# Gallus gallus Glutaredoxin 3 (GLRX3)

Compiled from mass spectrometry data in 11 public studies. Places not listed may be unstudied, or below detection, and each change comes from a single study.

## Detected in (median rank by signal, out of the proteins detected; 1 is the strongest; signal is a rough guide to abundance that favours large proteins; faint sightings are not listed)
  chondrogenic micromass culture; no. 540 of 5900 (1 study)
  bursa of Fabricius (Gallus gallus with Reticuloendotheliosis virus); no. 530 of 5600 (1 study)
  brain; no. 650 of 6300 (1 study)
  DT40 cells; no. 640 of 5100 (2 studies, 630 to 650)
  midbrain; no. 860 of 5800 (1 study)
  skeletal muscle; no. 430 of 1000 (1 study)
  liver; no. 770 of 3300 (2 studies, 500 to 1000)
  embryonic fibroblasts; no. 650 of 2300 (1 study)
  breast muscle; no. 860 of 1300 (1 study)

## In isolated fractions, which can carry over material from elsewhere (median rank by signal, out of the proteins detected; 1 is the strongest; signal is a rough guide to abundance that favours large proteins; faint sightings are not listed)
  DT40 cells, chromatin; no. 520 of 4200 (1 study)
  pectoralis major muscle, sarcoplasmic reticulum; no. 510 of 1700 (1 study)

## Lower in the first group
  day 15 vs day 1 of chondrogenic culture — chondrogenic micromass cultures from chicken embryonic limb bud chondroprogenitor cells — 2.1x (n=3)